Methylenetetrahydrofolate--tRNA-(uracil-5-)-methyltransferase TrmFO (trmFO) in Bacillus subtilis

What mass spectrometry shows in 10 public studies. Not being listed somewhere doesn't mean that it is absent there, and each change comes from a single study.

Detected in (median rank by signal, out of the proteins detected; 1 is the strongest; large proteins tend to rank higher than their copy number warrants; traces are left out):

  pellicle biofilm: no. 420 of 2500 (1 study)
  cultured cells: no. 370 of 1700 (6 studies, 200 to 610)
  spores and germinating cells: no. 450 of 1500 (1 study)
  spores: no. 510 of 1500 (2 studies, 490 to 530)

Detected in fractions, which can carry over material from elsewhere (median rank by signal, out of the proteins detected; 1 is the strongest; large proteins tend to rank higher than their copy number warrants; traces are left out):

  cultured cells, soluble fraction: no. 330 of 1700 (1 study)

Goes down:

  Bacillus subtilis PY79 wild-type cells | 3% ethanol (60 min) vs untreated | 1.6x (n=3)
  Bacillus subtilis PY79 cells with clean deletion of rsbRA-rsbS and all other stressosome components | 3% ethanol (60 min) vs untreated, in stressosome deletion strain | 1.7x (n=3)
  Bacillus subtilis PY79 cells with stop codons in rsbRA and rsbS and deletion of other stressosome components | 3% ethanol (60 min) vs untreated, in rsbRA/rsbS stop-codon strain | 1.5x (n=3)
  Bacillus subtilis cultures grown in LB medium at 37 °C | 60 min at 54 °C vs before heat shock, ymcA deletion | 1.6x (n=3)
  Bacillus subtilis 168 cells grown in LB | transition phase vs late exponential phase, wild type | 1.8x (n=4)
  pellicle biofilm of Bacillus subtilis NCIB 3610 | 32 h vs 8 h of biofilm growth | 1.5x (n=3)